**B6STH5 – Phosphoglycerate kinase, Zea mays**

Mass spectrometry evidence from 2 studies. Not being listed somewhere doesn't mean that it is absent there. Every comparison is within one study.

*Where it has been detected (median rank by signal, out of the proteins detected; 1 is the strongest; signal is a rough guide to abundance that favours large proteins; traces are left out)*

root	#1100 of 5200 (1 study)
callus	#760 of 1400 (1 study)

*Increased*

callus induced in culture from immature zygotic embryos of maize Tuxpeño VS-535 vs immature zygotic embryos of maize Tuxpeño VS-535; callus induced from immature embryo (one month) vs immature embryo: 1.8× (n=3)
callus induced in culture from mature zygotic embryos of maize Tuxpeño VS-535 vs mature zygotic embryos of maize Tuxpeño VS-535; callus induced from mature embryo (one month) vs mature embryo: 2.3× (n=3)